**LOC107945142, D-3-phosphoglycerate dehydrogenase, Gossypium hirsutum [A0A1U8N698]**

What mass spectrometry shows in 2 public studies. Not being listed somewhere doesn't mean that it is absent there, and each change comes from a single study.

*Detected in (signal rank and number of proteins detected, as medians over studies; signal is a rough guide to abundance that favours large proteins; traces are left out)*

pollen, binucleate microspore stage — rank 130 of 4500 (1 study)
pollen — rank 130 of 810 (1 study)
pollen, tetrad stage — rank 650 of 4400 (1 study)
pollen, uninucleate microspore stage — rank 850 of 4400 (1 study)
anther — rank 940 of 3100 (1 study)
leaf — rank 1000 of 3000 (1 study)